Baker's yeast grown on ethanol versus glucose: whole-cell proteome (rows 1–404 of 1213)

Wild-type budding yeast were grown either on glucose, which they ferment, or on ethanol, which forces respiratory growth. Using ethanol requires the glyoxylate cycle and gluconeogenesis to build sugars from two-carbon units, and these pathways are repressed on glucose. This comparison captures the metabolic transition that the GID ubiquitin ligase helps regulate.

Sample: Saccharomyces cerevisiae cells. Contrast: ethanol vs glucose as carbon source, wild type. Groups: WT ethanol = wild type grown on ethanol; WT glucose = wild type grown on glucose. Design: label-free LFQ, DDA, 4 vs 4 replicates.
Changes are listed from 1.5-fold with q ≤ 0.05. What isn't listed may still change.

Of 2871 proteins compared, 647 were higher and 566 lower in “WT ethanol” than in “WT glucose”.

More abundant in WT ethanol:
* ACS1	8900x
* ADH2	5400x
* MLS1	1100x
* INO1	680x
* PCK1	560x
* ICL1	450x
* PDH1	400x
* YAT2	250x
* ARO10	250x
* GLC3	250x
* CAR2	230x
* AMS1	220x
* NQM1	210x
* GDH2	190x
* GDB1	150x
* OM45	140x
* HSP26	110x
* ACH1	77x
* CTT1	71x
* ARO9	68x
* RGI1	63x
* RTN2	45x
* HBT1	41x
* NDI1	38x
* ADH4	32x
* GUT2	31x
* SDH1	31x
* SDH2	31x
* ECM4	30x
* DCS2	30x
* BIO2	29x
* COX12	29x
* ALD4	27x
* MDH2	26x
* SNZ1	26x
* ATP18	25x
* GPH1	23x
* YMR090W	23x
* YLR345W	23x
* COX5A	21x
* BIO3	21x
* CIT2	20x
* MSC1	19x
* SDH3	19x
* CIT1	17x
* OM14	17x
* MPM1	16x
* YNR034W-A	16x
* GSY1	16x
* YGP1	15x
* ATP20	14x
* YMR196W	14x
* MDH1	14x
* QCR10	14x
* SSA4	14x
* KGD2	13x
* AAC1	13x
* AIM41	13x
* QCR7	13x
* HSP12	13x
* MIC27	13x
* VHT1	13x
* YMR31	13x
* CYC1	12x
* CYT1	12x
* CMK1	12x
* COX20	12x
* YGR250C	12x
* PRX1	12x
* COX13	12x
* QCR6	12x
* TDH1	12x
* ATP17	12x
* RIP1	11x
* PBI2	11x
* QCR2	11x
* ALD3	11x
* KGD1	11x
* MDL2	11x
* ZPS1	11x
* PGM2	11x
* GDH3	10x
* NCA2	10x
* THI20	10x
* GUT1	9.7x
* THI6	9.7x
* XKS1	9.7x
* MCR1	9.6x
* COR1	9.4x
* ATP15	9.3x
* VID30	9x
* TIM11	8.9x
* SNX4	8.7x
* DLD1	8.6x
* COX2	8.4x
* ATP7	8.3x
* GLK1	8.2x
* UGA2	8.2x
* ATP4	8.1x
* PET9	7.8x
* NDE1	7.8x
* MIR1	7.7x
* TES1	7.7x
* YJR096W	7.6x
* ATP5	7.6x
* ATP16	7.4x
* AIM17	7.3x
* OPI10	6.8x
* ATP1	6.8x
* GPT2	6.8x
* ATP2	6.6x
* TKL2	6.6x
* ATP3	6.5x
* SOL4	6.4x
* FUM1	6.3x
* BAT2	6.1x
* CBP4	5.9x
* HXK1	5.8x
* MIC12	5.8x
* ATP14	5.8x
* NNR1	5.8x
* LPD1	5.8x
* COX6	5.7x
* PRB1	5.7x
* TSL1	5.7x
* PET10	5.6x
* LSC2	5.6x
* PHO81	5.5x
* SOD2	5.4x
* SHE4	5.3x
* REE1	5.3x
* YAK1	5.3x
* ATG7	5.2x
* MBA1	5.2x
* TFS1	5.2x
* PMC1	5x
* ATG33	5x
* HFD1	5x
* IDH1	4.9x
* GPA2	4.8x
* COX4	4.8x
* HSP42	4.8x
* ZTA1	4.7x
* MIC60	4.7x
* SCO2	4.6x

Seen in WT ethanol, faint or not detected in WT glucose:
* IDP2	4/4 replicates
* SFC1	4/4 replicates
* YAT1	4/4 replicates
* ICL2	4/4 replicates
* YKL107W	4/4 replicates
* CRC1	4/4 replicates
* BIO4	4/4 replicates
* LPX1	4/4 replicates
* CYB2	4/4 replicates
* YOR289W	4/4 replicates
* BPH1	4/4 replicates
* SPS19	4/4 replicates
* PKP1	4/4 replicates
* GND2	4/4 replicates
* GAP1	4/4 replicates
* ADY2	4/4 replicates
* POT1	4/4 replicates
* OPY1	4/4 replicates
* JEN1	4/4 replicates
* ATP6	4/4 replicates
* SNZ2/SNZ3	4/4 replicates
* PXP1	4/4 replicates
* FAA2	4/4 replicates
* MRX3	4/4 replicates
* GPG1	4/4 replicates
* POX1	4/4 replicates
* TMA10	4/4 replicates
* PFK26	4/4 replicates
* RGI2	4/4 replicates
* AIM14	4/4 replicates
* BNA2	4/4 replicates
* AIM19	4/4 replicates
* UBC5	4/4 replicates
* CAT5	4/4 replicates
* MRX9	4/4 replicates
* DBP1	4/4 replicates
* YLR177W	4/4 replicates
* MEF2	4/4 replicates
* URA10	4/4 replicates
* MPC3	4/4 replicates
* PUT1	4/4 replicates
* CEM1	4/4 replicates
* YGR201C	4/4 replicates
* BCS1	4/4 replicates
* YPL113C	4/4 replicates
* CYT2	4/4 replicates
* GAL3	4/4 replicates
* SAF1	4/4 replicates
* HXT6	4/4 replicates
* OCT1	4/4 replicates
* SEF1	4/4 replicates
* MPC2	4/4 replicates
* MAL12/MAL32	4/4 replicates
* ATH1	4/4 replicates
* YJR149W	4/4 replicates
* GRS2	4/4 replicates
* EGH1	4/4 replicates
* YPL109C	4/4 replicates
* MRPL28	4/4 replicates
* PET100	4/4 replicates
* GID8	4/4 replicates
* HXT5	4/4 replicates
* INH1	4/4 replicates
* MRPL27	4/4 replicates
* IMA2/IMA4/IMA3	4/4 replicates
* YER079W	4/4 replicates
* TRR2	4/4 replicates
* IRC15	4/4 replicates
* GEP7	4/4 replicates
* VPS52	4/4 replicates
* PET54	4/4 replicates
* SNO1	4/4 replicates
* LDO16	4/4 replicates
* RMR1	4/4 replicates
* ECM31	4/4 replicates
* CAT8	4/4 replicates

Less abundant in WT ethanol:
* DOT6	28x
* MRD1	11x
* SDA1	11x
* SDT1	11x
* ARI1	10x
* RIX7	9.2x
* GPP1	8.8x
* CPA1	8.7x
* HCA4	7.6x
* GLY1	7x
* SER2	6.9x
* GPX2	5.5x
* MNN1	5.3x
* NOG2	5.1x
* LIA1	4.8x
* LTP1	4.5x
* MAK16	4.5x
* TOP2	4.3x
* YNL108C	4.3x
* YLR179C	4.2x
* NNT1	4.1x
* SOL3	4x
* YGL039W	4x
* SRO9	3.9x
* GCG1	3.8x
* DBP2	3.8x
* URM1	3.7x
* URA1	3.7x
* ARG3	3.6x
* RAS1	3.6x
* PNO1	3.6x
* GPP2	3.6x
* BMS1	3.5x
* NSA2	3.5x
* ROK1	3.5x
* GIP3	3.5x
* SAM4	3.5x
* MCM3	3.4x
* SAM1	3.4x
* SSA2	3.4x
* PMA1	3.4x
* NSR1	3.4x
* NOB1	3.4x
* PHO90	3.3x
* ARG8	3.3x
* GUK1	3.2x
* PYP1	3.2x
* SCS7	3x
* RNR1	3x
* FCY1	3x
* TMA46	3x
* GIN4	3x
* RSN1	3x
* SSB1	3x
* NOP4	3x
* NOP7	2.9x
* DLD3	2.9x
* NOG1	2.9x
* SRM1	2.9x
* HIS6	2.9x
* YCR051W	2.8x
* DIM1	2.8x
* YCR087C-A	2.8x
* APA1	2.8x
* ADO1	2.8x
* RPL9A	2.8x
* RLP24	2.7x
* HAS1	2.7x
* REI1	2.7x
* ETT1	2.7x
* RIB4	2.7x
* ECT1	2.7x
* ENP2	2.7x
* RPA135	2.7x
* FKS1	2.7x
* APT1	2.7x
* MAP1	2.7x
* YKL033W-A	2.6x
* FPR4	2.6x
* RPL37B	2.6x
* MAK5	2.6x
* RPL37A	2.6x
* DBP3	2.6x
* URA4	2.6x
* INM1	2.6x
* HCH1	2.6x
* NBR9	2.6x
* ERG11	2.6x
* IMD2	2.5x
* SCW10	2.5x
* YLR126C	2.5x
* FRE1	2.5x
* YEF3	2.5x
* RBG1	2.5x
* NUP60	2.5x
* RAD51	2.5x
* IOC2	2.5x
* GLN1	2.5x
* AHP1	2.4x
* TMA19	2.4x
* RSC2	2.4x
* LEU9	2.4x
* URA6	2.4x
* MOT3	2.4x
* RPL12B/RPL12A	2.4x
* NOP13	2.4x
* IMD4	2.4x
* RPA49	2.4x
* NUG1	2.4x
* ENO2	2.4x
* CCS1	2.3x
* NOP10	2.3x
* HAM1	2.3x
* CHS3	2.3x
* ARF1	2.3x
* RPF1	2.3x
* LSB1	2.3x
* NOP1	2.3x
* SHO1	2.3x
* THR4	2.3x
* URA7	2.3x
* KEL3	2.3x
* NOP14	2.3x
* PMU1	2.3x
* RPS26B	2.3x
* FUN30	2.2x
* YOR283W	2.2x
* HIS1	2.2x
* YCR090C	2.2x
* SPB1	2.2x
* DED1	2.2x
* RPL13B	2.2x
* SYO1	2.2x
* RRP14	2.2x
* MSS4	2.2x
* GUA1	2.2x
* MLP2	2.2x
* SOF1	2.2x
* ARG1	2.2x
* RPA190	2.2x
* NTF2	2.2x
* YPD1	2.2x
* RPS26A	2.2x
* HHO1	2.2x

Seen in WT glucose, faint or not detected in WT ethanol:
* SPE1	4/4 replicates
* HXT1	4/4 replicates
* ATF2	4/4 replicates
* YLR460C	4/4 replicates
* UTR2	4/4 replicates
* NRP1	4/4 replicates
* UBC6	4/4 replicates
* REX4	4/4 replicates
* GPM3	4/4 replicates
* YBR242W	4/4 replicates
* BUD20	4/4 replicates
* AAT1	4/4 replicates
* YPK3	4/4 replicates
* RNT1	4/4 replicates
* TPO3	4/4 replicates
* DHR2	4/4 replicates
* OAC1	4/4 replicates
* HSP150	4/4 replicates
* YGL117W	4/4 replicates
* YMC2	4/4 replicates
* FKH1	4/4 replicates
* FCY2	4/4 replicates
* UNG1	4/4 replicates
* AST1	4/4 replicates
* DSS4	4/4 replicates
* KIP3	4/4 replicates
* MLF3	4/4 replicates
* YEH2	4/4 replicates
* TOD6	4/4 replicates
* UTP30	4/4 replicates
* RPA12	4/4 replicates
* CYK3	4/4 replicates
* RPA14	4/4 replicates
* RBA50	4/4 replicates
* BUD17	4/4 replicates
* RQT4	4/4 replicates
* EFM2	4/4 replicates
* TAF4	4/4 replicates
* SOK2	4/4 replicates

Ethanol growth raises enzymes that convert ethanol to acetyl-CoA (ADH2, ACS1), the glyoxylate cycle (isocitrate lyase, malate synthase), gluconeogenesis (PEP carboxykinase) and glycogen metabolism, and mitochondrial proteins rise overall. On glucose, ribosome-biogenesis factors such as MRD1, SDA1, RIX7, NOG2 and MAK16 are higher, and the low-affinity glucose transporter HXT1 is detected only there. Folds in the thousands reflect proteins near the detection limit on glucose rather than precise ratios.